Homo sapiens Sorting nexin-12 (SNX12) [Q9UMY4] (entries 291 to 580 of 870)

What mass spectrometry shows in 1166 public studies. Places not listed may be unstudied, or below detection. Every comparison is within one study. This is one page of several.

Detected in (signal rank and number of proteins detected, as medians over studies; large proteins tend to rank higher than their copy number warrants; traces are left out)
  liver microtissues: rank 810 of 1300 (1 study)
  RCC4 cells: rank 1800 of 6300 (1 study)
  SK-N-BE(2) cells: rank 1800 of 6600 (2 studies, 950 to 2700)
  MEL202 R625G-DEG cells: rank 2000 of 7900 (1 study)
  podocytes: rank 1200 of 2700 (2 studies, 1000 to 1300)
  LS1034 cells: rank 2000 of 7900 (1 study)
  myoblasts: rank 1200 of 2700 (2 studies, 1100 to 1200)
  BxPC-3 cells: rank 1300 of 3300 (3 studies, 1300 to 1400)
  keratinocytes: rank 1400 of 4100 (6 studies, 970 to 1500)
  Calu-3 cells: rank 1900 of 7400 (2 studies, 1200 to 2600)
  right atrium: rank 1600 of 5200 (2 studies, 1600 to 1700)
  ARPE-19 cells: rank 1800 of 6600 (2 studies, 890 to 2800)
  seminal vesicle: rank 960 of 1800 (1 study)
  A375 cells: rank 1700 of 6000 (13 studies, middle half 1200 to 2300)
  pancreatic β-like cell spheroids: rank 1100 of 2400 (1 study)
  pancreas: rank 1700 of 5400 (4 studies, 1400 to 1700)
  HPNE cells: rank 1600 of 4900 (1 study)
  Caco-2 cells: rank 1600 of 4900 (6 studies, 950 to 4000)
  visceral adipose tissue: rank 900 of 1600 (1 study)
  pancreatic ductal adenocarcinoma cells: rank 860 of 1400 (1 study)
  kidney tubules: rank 1600 of 5000 (1 study)
  interventricular septum: rank 1700 of 5400 (1 study)
  U-87 MG cells: rank 2000 of 7900 (2 studies, 1500 to 2500)
  BJ-5ta cells: rank 1800 of 6400 (1 study)
  U2OS cells: rank 1800 of 5900 (16 studies, middle half 1300 to 2400)
  tumor interstitial fluid: rank 1100 of 2200 (1 study)
  cerebral cortex: rank 1700 of 5500 (5 studies, 810 to 2000)
  glioma stem cells: rank 2100 of 8500 (2 studies, 1300 to 3000)
  U251 cells: rank 1700 of 5400 (3 studies, 1600 to 1800)
  BE(2)-C cells: rank 1700 of 5400 (2 studies, 1400 to 2000)
  Caki-1 cells: rank 1200 of 2800 (2 studies, 800 to 1600)
  HD-MB03 cells: rank 1500 of 4300 (2 studies, 1100 to 1900)
  HT-29 cells: rank 1900 of 7100 (6 studies, 1300 to 2400)
  articular chondrocytes: rank 2000 of 7200 (1 study)
  induced hepatocytes: rank 1800 of 5900 (1 study)
  N/TERT keratinocytes: rank 1600 of 4700 (1 study)
  glomerulus: rank 990 of 1800 (4 studies, 680 to 2600)
  MCF-7 cells: rank 1700 of 5600 (24 studies, middle half 1200 to 2300)
  bone marrow mesenchymal stromal cells: rank 1600 of 4800 (2 studies, 1500 to 1700)
  BT-20 cells: rank 1800 of 6000 (2 studies, 860 to 2800)
  cartilage chondrocytes: rank 1300 of 3100 (1 study)
  LM2 cells: rank 2000 of 7400 (1 study)
  SH-SY5Y cells: rank 2000 of 7500 (13 studies, middle half 1700 to 2800)
  intestinal organoid monolayers (Homo sapiens with microbial community): rank 1900 of 6300 (1 study)
  SK-MEL-28 cells: rank 2000 of 7000 (2 studies, 1900 to 2100)
  KMS-34 cells: rank 1600 of 4700 (1 study)
  epidermis: rank 1200 of 2400 (2 studies, 880 to 1500)
  H441 cells: rank 2100 of 7600 (3 studies, 2000 to 2200)
  NCI-H1650 cells: rank 1400 of 3300 (1 study)
  chronic lymphocytic leukemia cells: rank 1500 of 3800 (3 studies, 690 to 1800)
  brainstem: rank 1500 of 4000 (1 study)
  1321N1 cells: rank 2500 of 11000 (1 study)
  trophoblast stem cells: rank 1700 of 5200 (2 studies, 1200 to 2300)
  AML cells: rank 1800 of 6000 (3 studies, 1200 to 3800)
  lymphoma cell lines: rank 2300 of 9100 (1 study)
  Jurkat cells: rank 1900 of 6500 (15 studies, middle half 1500 to 2800)
  brain: rank 1600 of 4500 (4 studies, 1300 to 1800)
  occipital cortex: rank 1500 of 3800 (1 study)
  intestine: rank 1200 of 2400 (2 studies, 1100 to 1200)
  mammary epithelial and breast cancer cell lines: rank 1600 of 4300 (1 study)
  myocardium: rank 1300 of 2800 (1 study)
  iPSC-derived cortical neurons: rank 1800 of 5500 (2 studies, 1500 to 2100)
  parietal cortex: rank 1500 of 3700 (1 study)
  GP2d cells: rank 1900 of 6200 (1 study)
  LNCaP cells: rank 1900 of 6300 (5 studies, 1100 to 3700)
  SUM159PT cells: rank 1800 of 5500 (3 studies, 1200 to 3000)
  LP-1 cells: rank 2200 of 8100 (1 study)
  H4 neuroglioma cells: rank 1400 of 3500 (1 study)
  infrarenal aorta: rank 1200 of 2300 (1 study)
  Ewing sarcoma xenograft tumors (Homo sapiens with Mus musculus): rank 1800 of 5600 (1 study)
  kidney cortex: rank 1700 of 4600 (2 studies, 1500 to 1800)
  OVCAR-3 cells: rank 2100 of 7300 (3 studies, 850 to 3800)
  RPTEC/TERT1 cells: rank 1400 of 3300 (2 studies, 1200 to 1700)
  293T cells: rank 1800 of 5400 (2 studies, 1400 to 2200)
  pancreatic stroma: rank 1100 of 2000 (1 study)
  HCCLM3 cells: rank 1900 of 5800 (1 study)
  786-O cells: rank 990 of 1600 (1 study)
  293T cells (Homo sapiens with Severe acute respiratory syndrome coronavirus 2): rank 2100 of 7600 (1 study)
  HK-2 cells: rank 1700 of 4600 (2 studies, 1000 to 2300)
  SW48 cells: rank 1400 of 3400 (1 study)
  Expi293F cells: rank 1400 of 3400 (1 study)
  bone marrow: rank 1500 of 3800 (2 studies, 1300 to 1700)
  Ishikawa cells: rank 2000 of 6800 (1 study)
  Calu-3 cells (Homo sapiens with Severe acute respiratory syndrome coronavirus 2): rank 2100 of 7400 (4 studies, 1200 to 2200)
  exocrine pancreas parenchyma: rank 1200 of 2500 (1 study)
  meninges: rank 1300 of 2800 (2 studies, 980 to 1600)
  A549-hACE2 cells: rank 2000 of 6700 (1 study)
  teratoma: rank 1500 of 3400 (1 study)
  UM-UC-3 cells: rank 1600 of 4100 (2 studies, 1300 to 2000)
  high-grade glioma: rank 1500 of 3500 (2 studies, 1300 to 1700)
  skull: rank 1600 of 4200 (2 studies, 1200 to 2100)
  KGN cells: rank 1600 of 4100 (3 studies, 920 to 1900)
  CD4+CCR6+ T cells: rank 1800 of 5000 (1 study)
  patient-derived glioblastoma cells: rank 1600 of 4100 (1 study)
  U1 cells (Homo sapiens with Human immunodeficiency virus 1): rank 2000 of 6400 (1 study)
  thyroid: rank 1100 of 1900 (1 study)
  SK-BR-3 cells: rank 1900 of 5700 (2 studies, 990 to 2800)
  ECRF24 cells: rank 1500 of 3300 (1 study)
  H460 cells: rank 2100 of 6500 (1 study)
  HEK293 cells: rank 2000 of 6000 (44 studies, middle half 1600 to 2400)
  OKF6/TERT1 cells: rank 1600 of 4100 (1 study)
  vertebra: rank 1900 of 5700 (1 study)
  OV81.2 cells: rank 2200 of 7200 (1 study)
  A549-hACE2 cells (Homo sapiens with Severe acute respiratory syndrome coronavirus 2): rank 2100 of 6700 (1 study)
  MAST109 cells: rank 2400 of 8700 (1 study)
  HFF-1 cells: rank 1800 of 4700 (4 studies, 990 to 3100)
  bone marrow plasma cells: rank 1800 of 4900 (2 studies, 1300 to 2300)
  ovary: rank 1600 of 3600 (2 studies)
  nasal epithelium ALI culture (Homo sapiens with Severe acute respiratory syndrome coronavirus 2): rank 1700 of 4300 (1 study)
  U937 cells: rank 1900 of 5400 (6 studies, 920 to 2700)
  neuroepithelial stem cells: rank 1500 of 3200 (1 study)
  pancreatic islets: rank 1800 of 4700 (3 studies, 1200 to 2100)
  T47D cells: rank 1900 of 5200 (6 studies, 550 to 2800)
  NLF cells: rank 1600 of 3600 (1 study)
  tumor pericytes: rank 2000 of 5600 (1 study)
  iPSC-derived neural cells: rank 2400 of 8300 (1 study)
  RKO cells: rank 2000 of 5900 (7 studies, 1300 to 3100)
  prefrontal cortex: rank 1900 of 5100 (2 studies, 1100 to 2700)
  Mast97 cells: rank 2500 of 8700 (1 study)
  nasal epithelium ALI culture: rank 1700 of 4300 (1 study)
  oral squamous cell carcinoma: rank 1800 of 4600 (1 study)
  pluripotent stem cell-derived neurons: rank 1700 of 4100 (1 study)
  C3A cells: rank 1600 of 3400 (1 study)
  breast: rank 2000 of 5900 (3 studies, 1400 to 2200)
  Flp-In 293 cells: rank 2300 of 7700 (1 study)
  HepG2 cells: rank 2100 of 6200 (19 studies, middle half 1500 to 3000)
  PSN1 cells: rank 2500 of 8900 (1 study)
  urothelial tumoroids: rank 1600 of 3800 (1 study)
  A-498 cells: rank 2000 of 5300 (2 studies, 1500 to 2400)
  enteroids: rank 2100 of 6300 (1 study)
  olfactory mucosa: rank 1600 of 3300 (1 study)
  AML blasts: rank 2000 of 5800 (2 studies, 1700 to 2300)
  meningioma: rank 1200 of 2100 (1 study)
  paraganglioma: rank 1600 of 3500 (1 study)
  TEX cells: rank 2200 of 6800 (1 study)
  left ventricle: rank 2000 of 5600 (4 studies, 1700 to 2400)
  neural stem cell spheroids: rank 1400 of 2600 (1 study)
  blood neutrophils: rank 1700 of 4000 (6 studies, 1200 to 2300)
  giant cell tumor of bone cells: rank 2300 of 7000 (1 study)
  BT40 cells: rank 1900 of 4600 (1 study)
  ReN-derived astrocytes: rank 1300 of 2300 (1 study)
  pluripotent stem cells: rank 2100 of 5600 (1 study)
  brainstem organoids: rank 1500 of 3000 (1 study)
  lung: rank 1600 of 3400 (9 studies, middle half 1300 to 1800)
  LUHMES cells: rank 1900 of 4700 (2 studies, 1700 to 2100)
  COR-L24 cells: rank 2500 of 8500 (1 study)
  WM-266-4 cells: rank 1400 of 2500 (1 study)
  HGEK-16 gingival keratinocytes (Homo sapiens with Aggregatibacter aphrophilus): rank 1600 of 3300 (1 study)
  SCC61 cells: rank 1600 of 3300 (1 study)
  Hs 578T cells: rank 2100 of 5600 (2 studies, 800 to 3300)
  ileum: rank 1600 of 3500 (1 study)
  endothelial cells: rank 1800 of 4300 (1 study)
  Huh7 cells (Homo sapiens with SARS coronavirus): rank 2200 of 6500 (1 study)
  urothelial tumor cells: rank 1700 of 3700 (1 study)
  frontal lobe: rank 1500 of 3000 (1 study)
  SKOV3-IP1 cells: rank 2200 of 6300 (1 study)
  colon submucosa/wall: rank 1500 of 3000 (1 study)
  naive T cells: rank 2000 of 5400 (1 study)
  pancreatic tumor stroma: rank 1200 of 1900 (1 study)
  HepaRG cells: rank 1200 of 1800 (1 study)
  MCF7-TR cells: rank 1600 of 3100 (1 study)
  MDA-MB-468 cells: rank 2100 of 5600 (5 studies, 1100 to 3200)
  K562 cells: rank 2200 of 6200 (20 studies, middle half 1900 to 2600)
  imBMEP-A cells: rank 1700 of 3500 (1 study)
  lung tumor: rank 1900 of 4700 (5 studies, 700 to 2400)
  NB1 cells: rank 2600 of 8300 (2 studies, 2300 to 2800)
  MCF10A cells: rank 1900 of 4500 (10 studies, middle half 1700 to 2700)
  heart: rank 1800 of 4200 (3 studies, 1300 to 2500)
  Caco-2 cells (Homo sapiens with Severe acute respiratory syndrome coronavirus 2): rank 2000 of 5100 (4 studies, 1600 to 2500)
  neutrophils: rank 1500 of 2900 (3 studies, 1100 to 2000)
  MelJuSo cells: rank 2000 of 5000 (2 studies, 1700 to 2300)
  cultured cancer cells: rank 2600 of 8300 (1 study)
  SUIT-2 cells: rank 1400 of 2300 (2 studies, 1200 to 1500)
  IGROV1 cells: rank 2000 of 5200 (1 study)
  RPE1 cells: rank 1800 of 3800 (4 studies, 920 to 2400)
  WPMY-1 cells: rank 1600 of 3100 (1 study)
  A549 cells (Homo sapiens with Human adenovirus C serotype 5): rank 2100 of 5600 (1 study)
  KCNR cells: rank 2700 of 8700 (1 study)
  brown adipocytes: rank 1600 of 3100 (1 study)
  retinal pigment epithelium: rank 2400 of 7100 (1 study)
  bone marrow mesenchymal stem cells: rank 1800 of 4000 (3 studies, 640 to 1900)
  bladder cancer cell lines: rank 2000 of 4900 (1 study)
  colon mucosa: rank 1800 of 3700 (4 studies, 1100 to 3300)
  colon organoids: rank 2100 of 5400 (2 studies)
  LN-229 cells: rank 1500 of 2900 (1 study)
  placenta: rank 1300 of 2000 (2 studies, 960 to 1600)
  amygdala: rank 1200 of 1700 (1 study)
  ME-1 cells: rank 2200 of 5800 (1 study)
  bone marrow stromal stem cells: rank 1800 of 3700 (1 study)
  HFFF2 cells (Homo sapiens with Human betaherpesvirus 5): rank 2400 of 6800 (1 study)
  pancreatic stellate cells: rank 1500 of 2800 (2 studies, 550 to 2500)
  colorectal tumor: rank 1800 of 4000 (5 studies, 1600 to 2000)
  cortical organoids: rank 2000 of 4900 (4 studies, 950 to 2300)
  LPS141 cells: rank 2400 of 6600 (1 study)
  HPDE cells: rank 1500 of 2500 (1 study)
  92-1 cells: rank 1600 of 2900 (1 study)
  NCI-H2030 cells: rank 2200 of 5600 (2 studies, 1100 to 3300)
  monocytes: rank 1700 of 3400 (2 studies, 1400 to 2100)
  astrocytes (Homo sapiens with Severe acute respiratory syndrome coronavirus 2): rank 2200 of 5600 (1 study)
  myotubes: rank 1500 of 2500 (3 studies, 1400 to 1700)
  LS180 cells: rank 3100 of 11000 (1 study)
  monocyte-derived dendritic cells: rank 1400 of 2100 (1 study)
  skin mast cells: rank 1600 of 2900 (1 study)
  memory T cells: rank 2200 of 5500 (1 study)
  primary hepatocytes: rank 2200 of 5400 (2 studies, 1700 to 2700)
  HGEK-16 gingival keratinocytes (Homo sapiens with Aggregatibacter actinomycetemcomitans): rank 1700 of 3300 (1 study)
  placenta barrier model: rank 2500 of 7000 (1 study)
  HGEK-16 gingival keratinocytes (Homo sapiens with Aggregatibacter aphrophilus with Aggregatibacter actinomycetemcomitans): rank 1700 of 3300 (1 study)
  embryoid bodies: rank 2600 of 7200 (1 study)
  RERF-LC-KJ cells: rank 1700 of 3300 (1 study)
  bone marrow mesenchymal progenitor cells: rank 1800 of 3500 (1 study)
  iPSC-derived neuronal cells: rank 2700 of 7600 (1 study)
  NBL-S cells: rank 1900 of 3900 (1 study)
  pancreatic tumor epithelium: rank 1700 of 3200 (1 study)
  Huh7 xenograft tumor (Homo sapiens with Mus musculus): rank 2000 of 4400 (1 study)
  LM3 cells: rank 2200 of 5300 (1 study)
  adipose tissue mast cells: rank 1700 of 3000 (1 study)
  UT-7 cells: rank 2300 of 5900 (1 study)
  meibomian gland carcinoma cells: rank 1900 of 3800 (1 study)
  CFPAC-1 cells: rank 1400 of 2200 (2 studies, 1400 to 1500)
  aortic valve: rank 1900 of 3800 (1 study)
  left atrial appendage: rank 1400 of 2200 (1 study)
  circulating osteoprogenitor cells: rank 1600 of 2900 (1 study)
  olfactory bulb: rank 1700 of 3000 (2 studies)
  Tig120 fibroblasts: rank 1800 of 3500 (1 study)
  MO3.13 cells: rank 1600 of 2600 (2 studies, 1100 to 2100)
  UPMD2 cells: rank 1700 of 3200 (1 study)
  bile duct: rank 2100 of 4600 (1 study)
  differentiated neural progenitor cells: rank 2400 of 5900 (1 study)
  DLD-1 cells: rank 2300 of 5600 (6 studies, 1300 to 3400)
  SK-MEL-2 cells: rank 2500 of 6600 (1 study)
  HGEK-16 gingival keratinocytes: rank 1700 of 3100 (1 study)
  DKFZ-BT40 cells: rank 2300 of 5600 (1 study)
  honeycomb cyst airway: rank 1800 of 3500 (1 study)
  astrocytes (Homo sapiens with Human immunodeficiency virus 1 with Severe acute respiratory syndrome coronavirus 2): rank 2300 of 5600 (1 study)
  THP-1 cells: rank 2300 of 5600 (12 studies, middle half 1800 to 2500)
  CD4+ CAR-T cells: rank 2200 of 5100 (1 study)
  T-REx-293 cells: rank 2600 of 7100 (2 studies, 2200 to 3100)
  induced regulatory T cells: rank 1800 of 3500 (1 study)
  epithelium overlying fibroblastic foci: rank 1600 of 2500 (1 study)
  umbilical cord blood: rank 1500 of 2200 (1 study)
  SK-N-SH cells (Homo sapiens with Japanese encephalitis virus): rank 1800 of 3200 (1 study)
  iPS cells: rank 2000 of 3800 (4 studies, 1600 to 2600)
  H226 cells: rank 1800 of 3100 (1 study)
  BT-474 cells: rank 2400 of 5800 (4 studies, 600 to 3700)
  HT-1080 cells: rank 2600 of 6600 (4 studies, 1100 to 3000)
  PL-21 cells: rank 2400 of 5700 (1 study)
  iPSC-derived cardiomyocyte differentiation culture: rank 2100 of 4400 (1 study)
  SU-DIPGXIII cells: rank 1600 of 2600 (1 study)
  tumor-associated macrophages: rank 2200 of 4700 (2 studies, 1200 to 3100)
  HEK293T cells (Homo sapiens with Severe acute respiratory syndrome coronavirus 2): rank 2300 of 5200 (1 study)
  HSMM-C3 cells: rank 2000 of 4100 (1 study)
  dental pulp stem cells: rank 2100 of 4400 (1 study)
  synovial membrane: rank 2700 of 7000 (1 study)
  peripheral blood leukocytes: rank 2000 of 4100 (1 study)
  fibroblasts (Homo sapiens with Human betaherpesvirus 5): rank 2600 of 6900 (1 study)
  HEK293 Flp-In cells: rank 2900 of 8400 (1 study)
  HepAD38 cells: rank 2100 of 4400 (1 study)
  cardiac microtissue: rank 1800 of 3300 (1 study)
  fibroblastic foci: rank 1700 of 2700 (1 study)
  MOLT-4 cells: rank 2400 of 5600 (2 studies, 1900 to 2900)
  lung microvascular endothelial cells: rank 2200 of 4600 (1 study)
  colorectal cancer organoids: rank 2600 of 6400 (1 study)
  SK-N-SH cells (Homo sapiens with West Nile virus): rank 1800 of 3200 (1 study)
  pelvis: rank 2400 of 5400 (1 study)
  MOLM-13 cells: rank 2800 of 7600 (2 studies, 2500 to 3100)
  HEL92.1.7 cells: rank 2500 of 5800 (1 study)
  uterine fluid: rank 1600 of 2400 (1 study)
  GSC456 glioblastoma stem cells: rank 2700 of 7000 (1 study)
  liver sinusoidal endothelial cells: rank 2700 of 6800 (1 study)
  SF188 cells: rank 1700 of 2800 (1 study)
  KG-1a cells: rank 2500 of 6000 (1 study)
  prostate cancer cells: rank 3000 of 8400 (2 studies, 1700 to 4300)
  UPMM3 cells: rank 1900 of 3200 (1 study)
  MM.1S cells: rank 2500 of 5600 (8 studies, middle half 2100 to 2700)
  THP-1 cells (Homo sapiens with Mycobacterium marinum): rank 1800 of 3100 (1 study)
  peripheral blood mononuclear cells: rank 2600 of 6100 (4 studies, 1200 to 3100)
  MM6 cells: rank 2600 of 5900 (1 study)
  Caki-2 cells: rank 1900 of 3300 (1 study)
  thymus: rank 1800 of 3100 (1 study)
  alveolar type 2 epithelial cells: rank 1700 of 2600 (1 study)
  ovarian clear cell carcinoma cells: rank 2600 of 6100 (1 study)
  Hep3B2.1-7 cells: rank 2700 of 6600 (1 study)
  143B cells: rank 2200 of 4500 (1 study)
  Huh7 cells: rank 2900 of 7400 (9 studies, middle half 2600 to 3200)
  midbrain organoids: rank 2600 of 6300 (1 study)
  RD cells: rank 2900 of 7700 (2 studies)
  HBEC3-KT cells: rank 2300 of 4600 (1 study)
  skeletal muscle: rank 1900 of 3200 (5 studies, 830 to 2400)
  SK-N-SH cells: rank 1900 of 3300 (1 study)